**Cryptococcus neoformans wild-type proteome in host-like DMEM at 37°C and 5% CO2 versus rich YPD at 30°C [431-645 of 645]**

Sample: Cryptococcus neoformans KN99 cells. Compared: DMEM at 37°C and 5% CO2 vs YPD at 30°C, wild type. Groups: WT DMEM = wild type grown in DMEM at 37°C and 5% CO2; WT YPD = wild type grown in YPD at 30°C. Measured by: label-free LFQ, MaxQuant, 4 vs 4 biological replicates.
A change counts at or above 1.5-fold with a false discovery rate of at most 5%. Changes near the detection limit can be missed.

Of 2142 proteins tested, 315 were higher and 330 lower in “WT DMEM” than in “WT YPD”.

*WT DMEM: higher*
- CNAG_05113 – Aldehyde dehydrogenase (NAD ): 2x, 4/4 agree
- CNAG_05134 – Ornithine aminotransferase: 2x, 4/4 agree
- CNAG_00356 – Survival factor 1: 2x, 4/4 agree
- CNAG_07965 – NAD binding dehydrogenase: 2x, 4/4 agree
- CNAG_07352 – MICOS complex subunit: 2x, 4/4 agree
- CNAG_06088 – Aspartate aminotransferase: 2x, 4/4 agree
- CNAG_05277 – Vesicle-associated membrane protein 4: 2x, 3/3 agree
- CNAG_06414 – Cytochrome c oxidase-assembly factor COX23, mitochondrial: 2x, 4/4 agree
- CNAG_01607 – Thioredoxin: 2x, 3/3 agree
- CNAG_03937 – Uncharacterized protein: 2x, 4/4 agree
- CNAG_01902 – General transcriptional repressor: 2x, 4/4 agree
- CNAG_00182 – Vacuolar protein sorting-associated protein 29: 2x, 3/3 agree
- CNAG_01261 – Myosin I binding protein: 2x, 4/4 agree
- CNAG_04067 – Haloacid dehalogenase, type II: 2x, 4/4 agree
- CNAG_01313 – Uncharacterized protein: 2x, 4/4 agree
- CNAG_05309 – Uncharacterized protein: 2x, 4/4 agree
- CNAG_02994 – AMP-activated protein kinase glycogen-binding domain-containing protein: 1.9x, 4/4 agree
- CNAG_03306 – Vesicle transport through interaction with t-SNAREs 1: 1.9x, 4/4 agree
- CNAG_05463 – Uncharacterized protein: 1.9x, 3/3 agree
- CNAG_02799 – Dihydroxyacetone kinase: 1.9x, 4/4 agree
- CNAG_02905 – Cytochrome c oxidase assembly factor 6: 1.9x, 4/4 agree
- CNAG_03648 – UDP-glucose:glycoprotein glucosyltransferase: 1.9x, 4/4 agree
- CNAG_04002 – BAR domain-containing protein: 1.9x, 4/4 agree
- CNAG_02072 – Uncharacterized protein: 1.9x, 4/4 agree
- CNAG_05023 – Maltose O-acetyltransferase: 1.9x, 4/4 agree
- CNAG_03320 – mannose-1-phosphate guanylyltransferase: 1.9x, 4/4 agree
- CNAG_01609 – cystathionine gamma-synthase: 1.9x, 3/3 agree
- CNAG_08022 – cyclin-dependent kinase: 1.9x, 4/4 agree
- CNAG_00293 – Ras-like protein: 1.9x, 4/4 agree
- CNAG_01860 – Ornithine cyclodeaminase: 1.9x, 4/4 agree
- CNAG_06399 – SH3 domain-containing protein: 1.9x, 3/3 agree
- CNAG_03730 – DNA-directed RNA polymerase II subunit RPB11: 1.9x, 3/3 agree
- CNAG_02091 – Nucleosome assembly protein 1-like 1: 1.9x, 4/4 agree
- CNAG_03899 – Hypoxia up-regulated 1: 1.9x, 4/4 agree
- CNAG_01984 – Transaldolase: 1.9x, 4/4 agree
- CNAG_03771 – DNA binding protein Ncp1: 1.8x, 4/4 agree
- CNAG_02076 – Leukotriene A-4 hydrolase/aminopeptidase: 1.8x, 4/4 agree
- CNAG_06079 – DNA sliding clamp PCNA: 1.8x, 4/4 agree
- CNAG_03297 – Histone acetyltransferase type B subunit 2: 1.8x, 4/4 agree
- CNAG_04281 – Uncharacterized protein: 1.8x, 3/3 agree
- CNAG_01204 – ATP synthase subunit 5, mitochondrial: 1.8x, 4/4 agree
- CNAG_01110 – Tubulin-specific chaperone A: 1.8x, 3/3 agree
- CNAG_02974 – Voltage-dependent anion channel protein 2: 1.8x, 4/4 agree
- CNAG_01257 – Aldo-keto reductase: 1.8x, 4/4 agree
- CNAG_00088 – Prohibitin: 1.8x, 4/4 agree
- CNAG_02575 – RAB small monomeric GTPase: 1.8x, 4/4 agree
- CNAG_00464 – Pre-mRNA-splicing factor RSE1: 1.8x, 4/4 agree
- COII – Cytochrome c oxidase subunit 2: 1.8x, 4/4 agree
- CNAG_06566 – Sugar phosphate phosphatase: 1.8x, 4/4 agree
- CNAG_01274 – Coatomer subunit gamma: 1.8x, 4/4 agree
- CNAG_04879 – Glycogen debranching enzyme: 1.8x, 4/4 agree
- CNAG_02843 – RRM domain-containing protein: 1.8x, 4/4 agree
- CNAG_01839 – Peptidyl-prolyl cis-trans isomerase: 1.8x, 4/4 agree
- CNAG_05218 – Adenylyl cyclase-associated protein: 1.8x, 4/4 agree
- CNAG_00768 – NADH:ubiquinone oxidoreductase intermediate-associated protein 30 domain-containing protein: 1.8x, 4/4 agree
- CNAG_01912 – Glutamine-dependent NAD(+) synthetase: 1.8x, 4/4 agree
- CNAG_05131 – HMG box domain-containing protein: 1.8x, 4/4 agree
- CNAG_03315 – GTP-binding protein rhoA: 1.7x, 4/4 agree
- CNAG_06699 – Glyceraldehyde-3-phosphate dehydrogenase: 1.7x, 4/4 agree
- CNAG_01106 – V-type proton ATPase subunit a: 1.7x, 4/4 agree
- CNAG_02004 – OTU domain-containing protein 6B: 1.7x, 4/4 agree
- CNAG_03974 – NmrA-like domain-containing protein: 1.7x, 4/4 agree
- CNAG_01414 – Coatomer subunit delta: 1.7x, 4/4 agree
- CNAG_00139 – GST N-terminal domain-containing protein: 1.7x, 4/4 agree
- CNAG_03299 – Coatomer subunit beta: 1.7x, 4/4 agree
- CNAG_03864 – ADF-H domain-containing protein: 1.7x, 4/4 agree
- CNAG_02367 – GTP-binding protein ypt3: 1.7x, 4/4 agree
- CNAG_01540 – Dehydrogenase: 1.7x, 4/4 agree
- URE7 – Urease accessory protein 7: 1.7x, 4/4 agree
- CNAG_04230 – Hydroxyethylthiazole kinase: 1.7x, 4/4 agree
- CNAG_04284 – PWWP domain-containing protein: 1.7x, 4/4 agree
- CNAG_03485 – Polyamine transporter 1: 1.7x, 4/4 agree
- CNAG_04009 – Aminopeptidase 2: 1.7x, 4/4 agree
- CNAG_04209 – Voltage-gated potassium channel protein beta-2 subunit: 1.7x, 4/4 agree
- CNAG_05235 – Protein BMH2: 1.7x, 4/4 agree
- CNAG_02230 – Phosphoketolase: 1.7x, 4/4 agree
- CNAG_01881 – GrpE protein homolog, mitochondrial: 1.7x, 4/4 agree
- CNAG_06628 – Aldehyde dehydrogenase (NAD ): 1.7x, 4/4 agree
- CNAG_02673 – NAD dependent epimerase/dehydratase: 1.6x, 4/4 agree
- CNAG_05865 – Proteasome subunit beta: 1.6x, 4/4 agree
- CNAG_05521 – Aldose reductase: 1.6x, 4/4 agree
- CNAG_04776 – Homoserine dehydrogenase: 1.6x, 4/4 agree
- CNAG_00006 – Prohibitin: 1.6x, 4/4 agree
- CNAG_04765 – Actin-related protein 2/3 complex subunit 3: 1.6x, 4/4 agree
- CNAG_01845 – protein kinase C: 1.6x, 4/4 agree
- CNAG_00626 – Uncharacterized protein: 1.6x, 4/4 agree
- CNAG_06578 – Uncharacterized protein: 1.6x, 4/4 agree
- CNAG_05256 – Catalase: 1.6x, 4/4 agree
- CNAG_07004 – Dihydrolipoyl dehydrogenase: 1.6x, 4/4 agree
- CNAG_05932 – Peptidyl-prolyl cis-trans isomerase D: 1.6x, 4/4 agree
- CNAG_01147 – Actin-related protein 2/3 complex subunit 4: 1.6x, 4/4 agree
- CNAG_05480 – Phosphotransferase: 1.6x, 4/4 agree
- CNAG_01000 – Nuclear pore complex protein Nup155: 1.6x, 4/4 agree
- CNAG_03435 – 13 kDa ribonucleoprotein-associated protein: 1.6x, 4/4 agree
- CNAG_02726 – Cytoplasmic protein: 1.5x, 4/4 agree
- CNAG_05314 – ADP-ribosylation factor GTPase-activating protein 2/3: 1.5x, 4/4 agree
- CNAG_06770 – Fructose-bisphosphate aldolase: 1.5x, 4/4 agree
- CNAG_05886 – Ubiquitin-conjugating enzyme E2: 1.5x, 4/4 agree
- CNAG_07487 – ATP synthase subunit d, mitochondrial: 1.5x, 4/4 agree
- CNAG_00354 – Vacuolar protein 8: 1.5x, 4/4 agree
- CNAG_06114 – Rab family protein: 1.5x, 4/4 agree
- CNAG_04312 – Mannose-6-phosphate isomerase: 1.5x, 4/4 agree
- CNAG_01627 – Amino oxidase: 1.5x, 4/4 agree

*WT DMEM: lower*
- CNAG_04605 – Sterol-4alpha-carboxylate 3-dehydrogenase (Decarboxylating): 2x, 4/4 agree
- CNAG_03787 – Tubulin alpha chain: 2x, 4/4 agree
- CNAG_07547 – Phosphoglycerate mutase: 2x, 3/3 agree
- CNAG_05909 – quinol--cytochrome-c reductase: 2x, 4/4 agree
- CNAG_01332 – Small subunit ribosomal protein S24e: 2x, 4/4 agree
- CNAG_00034 – Large subunit ribosomal protein L9e: 2x, 4/4 agree
- CNAG_00821 – Large ribosomal subunit protein eL34: 2x, 4/4 agree
- CNAG_07349 – AB hydrolase-1 domain-containing protein: 2x, 4/4 agree
- CNAG_02656 – Translation machinery-associated protein 20: 2x, 3/3 agree
- CNAG_01197 – Ran GTPase-activating protein 1: 2x, 4/4 agree
- CNAG_06840 – Elongation factor 2: 2x, 4/4 agree
- CNAG_06646 – Protein YOP1: 1.9x, 4/4 agree
- CNAG_04441 – Polyadenylate-binding protein: 1.9x, 4/4 agree
- CNAG_00026 – kynurenine--oxoglutarate transaminase: 1.9x, 4/4 agree
- CNAG_05509 – Imidazoleglycerol-phosphate dehydratase: 1.9x, 3/3 agree
- CNAG_05720 – GTPase inhibitor: 1.9x, 2/2 agree
- CNAG_07409 – DNA-directed RNA polymerase: 1.9x, 3/3 agree
- CNAG_05664 – Branched-chain-amino-acid transaminase: 1.9x, 3/3 agree
- CNAG_03950 – Transcription elongation factor SPT6: 1.9x, 4/4 agree
- CNAG_01320 – Large subunit ribosomal protein L17: 1.9x, 2/2 agree
- ERG4 – Delta(24(24(1)))-sterol reductase: 1.9x, 4/4 agree
- CNAG_00334 – non-chaperonin molecular chaperone ATPase: 1.9x, 4/4 agree
- CNAG_07908 – Aconitate hydratase, mitochondrial: 1.9x, 4/4 agree
- CNAG_01797 – Small ribosomal subunit protein mS35: 1.9x, 4/4 agree
- CNAG_01189 – DNA-directed RNA polymerase subunit: 1.9x, 4/4 agree
- CNAG_01345 – Small subunit ribosomal protein S2: 1.9x, 3/3 agree
- CNAG_05800 – Large subunit ribosomal protein L33-b: 1.9x, 4/4 agree
- CNAG_00311 – 3-hydroxyisobutyryl-CoA hydrolase: 1.9x, 4/4 agree
- TEF3 – Elongation factor 3: 1.9x, 4/4 agree
- CNAG_03759 – Conidiation-specific protein 6: 1.9x, 4/4 agree
- CNAG_01761 – MARVEL domain-containing protein: 1.9x, 4/4 agree
- CNAG_00769 – mitogen-activated protein kinase kinase: 1.9x, 3/3 agree
- CNAG_02486 – Translation initiation factor 2 subunit 2: 1.9x, 4/4 agree
- CNAG_03663 – L-lactate dehydrogenase: 1.9x, 4/4 agree
- CNAG_05734 – Actin cytoskeleton-regulatory complex protein SLA1: 1.9x, 4/4 agree
- CNAG_01432 – Ribosome assembly protein 4, variant: 1.9x, 4/4 agree
- CNAG_03476 – Spermidine synthase: 1.9x, 4/4 agree
- CNAG_06450 – UBA domain-containing protein: 1.8x, 3/3 agree
- CNAG_05614 – YbgI/family dinuclear metal center protein: 1.8x, 4/4 agree
- CNAG_01480 – Large subunit ribosomal protein L12: 1.8x, 4/4 agree
- YPK1 – Serine/threonine-protein kinase YPK1: 1.8x, 4/4 agree
- CNAG_01752 – Solute carrier family 25 (Mitochondrial 2-oxodicarboxylate transporter), member 21: 1.8x, 3/3 agree
- CNAG_01577 – Glutamate dehydrogenase: 1.8x, 4/4 agree
- BNA5 – Kynureninase: 1.8x, 4/4 agree
- CNAG_06605 – Small ribosomal subunit protein uS5: 1.8x, 4/4 agree
- CNAG_06630 – Mitochondrial import inner membrane translocase subunit TIM44: 1.8x, 4/4 agree
- CNAG_05804 – Nuclear pore complex protein Nup188: 1.8x, 4/4 agree
- CNAG_06001 – Phosphomevalonate kinase: 1.8x, 3/3 agree
- CNAG_05814 – Small subunit ribosomal protein S10e: 1.8x, 4/4 agree
- CNAG_00099 – DNA replication licensing factor MCM3: 1.8x, 4/4 agree
- CNAG_03904 – 26S proteasome regulatory subunit 6B homolog: 1.8x, 4/4 agree
- CNAG_01496 – Serine/threonine-protein phosphatase: 1.8x, 4/4 agree
- CNAG_04613 – ATP-binding cassette, subfamily F, member 3: 1.8x, 4/4 agree
- CNAG_03198 – 40S ribosomal protein S8: 1.8x, 4/4 agree
- CNAG_00792 – ATP-binding cassette transporter: 1.8x, 3/3 agree
- CNAG_03636 – DNA-directed RNA polymerases I and III subunit RPAC2: 1.8x, 4/4 agree
- CNAG_01158 – Branchpoint-bridging protein: 1.8x, 3/3 agree
- CNAG_01628 – Small subunit ribosomal protein S20: 1.7x, 4/4 agree
- CNAG_02265 – Exportin-T: 1.7x, 4/4 agree
- ADE16 – Bifunctional purine biosynthesis protein ADE16: 1.7x, 4/4 agree
- CNAG_01870 – Probable electron transfer flavoprotein subunit beta: 1.7x, 4/4 agree
- CNAG_02292 – Superoxide dismutase 1 copper chaperone: 1.7x, 4/4 agree
- CNAG_02330 – Large subunit ribosomal protein L21e: 1.7x, 4/4 agree
- CNAG_06093 – Protein transporter SEC24: 1.7x, 4/4 agree
- CNAG_00741 – ATP-dependent RNA helicase SUB2: 1.7x, 4/4 agree
- TIF35 – Eukaryotic translation initiation factor 3 subunit G: 1.7x, 4/4 agree
- CNAG_05555 – 60S ribosomal protein L8: 1.7x, 4/4 agree
- CNAG_03813 – Replication factor A3: 1.7x, 4/4 agree
- CNAG_04883 – Small subunit ribosomal protein S18: 1.7x, 4/4 agree
- FKS1 – 1,3-beta-glucan synthase component FKS1: 1.7x, 4/4 agree
- CNAG_06059 – Cytoplasmic protein: 1.7x, 4/4 agree
- CNAG_05109 – CBS and PB1 domain-containing protein, variant: 1.7x, 4/4 agree
- CNAG_06199 – RNA helicase: 1.7x, 4/4 agree
- CNAG_01140 – RNA helicase: 1.7x, 4/4 agree
- CNAG_00386 – Translation initiation factor 4G: 1.7x, 4/4 agree
- CNAG_04334 – Translational machinery component: 1.6x, 3/3 agree
- CNAG_01564 – Nucleolar protein 12: 1.6x, 4/4 agree
- CNAG_07469 – Nuclear pore complex protein Nup98-Nup96: 1.6x, 4/4 agree
- CNAG_07598 – Importin-alpha export receptor: 1.6x, 4/4 agree
- CNAG_02080 – Uncharacterized protein: 1.6x, 3/3 agree
- CNAG_02752 – Short-chain dehydrogenase: 1.6x, 4/4 agree
- CNAG_03941 – Proteasome subunit alpha type: 1.6x, 4/4 agree
- CNAG_02923 – Large ribosomal subunit protein uL14m: 1.6x, 4/4 agree
- CNAG_01148 – FK506-binding protein: 1.6x, 4/4 agree
- CNAG_05904 – Small subunit ribosomal protein S14: 1.6x, 4/4 agree
- CNAG_06900 – 2,3-bisphosphoglycerate-independent phosphoglycerate mutase: 1.6x, 4/4 agree
- CNAG_01398 – ATP-dependent RNA helicase DOB1: 1.6x, 4/4 agree
- CNAG_05878 – Actin-related protein 2/3 complex subunit: 1.6x, 3/3 agree
- CNAG_03701 – Pentafunctional AROM polypeptide: 1.6x, 4/4 agree
- CNAG_07177 – NADH dehydrogenase (Ubiquinone) Fe-S protein 3: 1.6x, 4/4 agree
- CNAG_00237 – 3-isopropylmalate dehydratase: 1.6x, 4/4 agree
- CNAG_05848 – Splicing factor U2AF 65 kDa subunit: 1.6x, 4/4 agree
- HOG1 – Mitogen-activated protein kinase HOG1: 1.6x, 4/4 agree
- CNAG_05425 – asparagine synthase (glutamine-hydrolyzing): 1.6x, 4/4 agree
- CNAG_06112 – Ammonium-dependent carbamoyl phosphate synthetase: 1.6x, 4/4 agree
- CNAG_04762 – Large subunit ribosomal protein L4e: 1.6x, 4/4 agree
- CNAG_05465 – Guanine nucleotide-binding protein subunit beta-like protein: 1.6x, 4/4 agree
- CNAG_00535 – Large subunit ribosomal protein L16: 1.6x, 4/4 agree
- CNAG_00527 – Translation initiation factor eIF2B subunit epsilon: 1.6x, 4/4 agree
- CNAG_03916 – Glucose-6-phosphate isomerase: 1.6x, 4/4 agree
- CNAG_07375 – Guanyl-nucleotide exchange factor: 1.6x, 4/4 agree
- CNAG_04195 – O-methyltransferase: 1.5x, 4/4 agree
- CNAG_04709 – Large ribosomal subunit protein uL23m: 1.5x, 4/4 agree
- CNAG_00978 – NADH dehydrogenase (Ubiquinone) 1 alpha subcomplex 9: 1.5x, 4/4 agree
- CNAG_06150 – Hsp90-like protein: 1.5x, 4/4 agree
- CNAG_02710 – T-complex protein 1 subunit gamma: 1.5x, 4/4 agree
- ADE2 – Phosphoribosylaminoimidazole carboxylase: 1.5x, 4/4 agree
- CNAG_03577 – 60S acidic ribosomal protein P0: 1.5x, 4/4 agree
- CNAG_03459 – T-complex protein 1 subunit delta: 1.5x, 4/4 agree
- CNAG_00656 – Large subunit ribosomal protein L7e: 1.5x, 4/4 agree
- CNAG_05745 – Cytoplasmic protein: 1.5x, 4/4 agree
- CNAG_05978 – glutamate--tRNA ligase: 1.5x, 4/4 agree